== SAUSA300_2147 – Alcohol dehydrogenase, zinc-containing, Staphylococcus aureus ==

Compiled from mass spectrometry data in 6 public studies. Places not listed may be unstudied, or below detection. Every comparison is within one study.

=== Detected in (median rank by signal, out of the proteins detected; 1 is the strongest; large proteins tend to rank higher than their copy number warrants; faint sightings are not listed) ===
- cultured cells	rank 510 of 1400 (6 studies, 130 to 630)

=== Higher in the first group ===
- 6 µM L15 (5 h) vs DMSO [Staphylococcus aureus USA300 Lac (JE2) cells]: 4.2-fold (n=4)
- 6 h vs 3 h of growth [cells of Staphylococcus aureus USA300 LAC grown in TSB]: 1.8-fold (n=4)
- 16 h vs 3 h of growth [cells of Staphylococcus aureus USA300 LAC grown in TSB]: 3.8-fold (n=4)
- 16 h vs 3 h of growth [secreted proteins from Staphylococcus aureus USA300 LAC cultures grown in TSB]: 2.4-fold (n=4)
- cefazolin (16 µg/mL) vs untreated [Staphylococcus aureus USA300 JE2 cultures in BHI broth]: 1.6-fold (n=3)